Title: UKL5 (Uridine kinase-like protein 5) in Arabidopsis thaliana

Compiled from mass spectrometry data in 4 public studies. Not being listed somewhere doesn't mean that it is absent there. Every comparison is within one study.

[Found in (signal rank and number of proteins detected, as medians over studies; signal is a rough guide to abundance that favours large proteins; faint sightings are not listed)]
root — no. 2700 of 6100 (2 studies, 2600 to 2700)
mature pollen — no. 2500 of 3700 (1 study)

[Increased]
ctu2 mutant vs wild type, in roots of 15-day-old Arabidopsis thaliana seedlings: 1.6× (n=6)

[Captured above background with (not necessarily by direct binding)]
AHA-labelled click enrichment vs no-AHA control, in click-enriched newly synthesized proteins from Arabidopsis thaliana seedlings: 2.3× (n=4)